**Serum metabolites in breast cancer patients before aromatase inhibitor therapy (negative-mode LC-MS)**

Serum was taken from women with breast cancer just before they started an aromatase inhibitor, a drug that blocks the conversion of androgens into estrogens. This group went on to stay on therapy without developing significant joint pain, a common reason patients stop these drugs. Small molecules were measured by untargeted reversed-phase LC-MS in negative ion mode.

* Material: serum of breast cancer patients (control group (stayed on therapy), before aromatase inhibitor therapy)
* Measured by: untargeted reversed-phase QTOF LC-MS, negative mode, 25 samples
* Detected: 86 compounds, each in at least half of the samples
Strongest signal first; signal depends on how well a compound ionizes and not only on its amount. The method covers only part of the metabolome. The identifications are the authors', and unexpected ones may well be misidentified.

* Oleic acid
* Elaidic acid
* Vaccenic acid
* Linoleic acid
* Stearic acid
* Palmitic acid
* Palmitoleic acid
* alpha-Linolenic acid
* gamma-Linolenic acid
* Arachidonic acid
* Uric acid
* FA 22:6
* Hyodeoxycholic acid
* 4-Methyl-2-oxovaleric acid
* Myristic acid
* Cortisol
* DHEA sulfate
* 3-Methyl-2-oxovaleric acid
* Heptadecanoic acid
* FA 20:1
* Theophylline
* Paraxanthine
* Tryptophan
* Phenylalanine
* Purine
* 2-Hydroxy-3-methylbutyric acid
* LPC 16:0
* Cortisone
* Pyroglutamic acid
* Uridine
* N-Acetylalanine
* Hippuric acid
* PC 16:0_18:0
* Phytanic acid
* Citric acid
* 1-Methylxanthine
* Nervonic acid
* Isocitric acid
* Methylmalonic acid
* Succinic acid
* LPE 18:0
* 3-Methylxanthine
* Mandelic acid
* Arachidic acid
* Xanthine
* 3-Hydroxy-3-methylglutaric acid
* Myristoleic acid
* Lignoceric acid
* Retinoic acid
* Inosine
* Behenic acid
* Catechol
* Lauric acid
* Tyrosine
* 4-Pyridoxic acid
* Gulonic acid
* Gluconic acid
* Lyxose
* Arabinose
* Xylose
* Salicylic acid
* Hexacosanoic acid
* Sebacic acid
* Hydroxyphenyllactic acid
* Phenyl acetate
* Erucic acid
* 4-Nitrophenol
* Azelaic acid
* Cycloheptanecarboxylic acid
* Thyroxine
* Isoleucine
* Leucine
* Monomethyl glutaric acid or Adipic acid
* 3-Methylglutaric acid
* 2-Methylglutaric acid
* Norleucine
* FA 23:0
* 1-Methyluric acid
* Decanoic acid
* Citraconic acid
* Benzoic acid
* Pantothenic acid
* FA 13:0
* 4-Hydroxybenzaldehyde
* 3-Hydroxybenzaldehyde
* N-Acetylneuraminic acid

Free long-chain fatty acids dominate the top of the list, as expected for serum in negative mode. Caffeine metabolites such as theophylline, paraxanthine and 1-methylxanthine reflect diet, and steroids including cortisol and DHEA sulfate are detected.